**Hbq1b (hemoglobin, theta 1), Rattus norvegicus**

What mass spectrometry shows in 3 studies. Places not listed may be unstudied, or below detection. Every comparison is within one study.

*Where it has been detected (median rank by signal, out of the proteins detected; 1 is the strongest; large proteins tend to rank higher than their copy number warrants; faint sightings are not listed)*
right atrium: no. 1700 of 5700 (1 study)
blood: no. 890 of 1400 (1 study)
left atrium: no. 1900 of 5600 (1 study)
right ventricle: no. 1900 of 5300 (1 study)
left ventricle: no. 2300 of 5400 (1 study)
primitive heart tube: no. 3800 of 7100 (1 study)
heart primordium: no. 4900 of 7200 (1 study)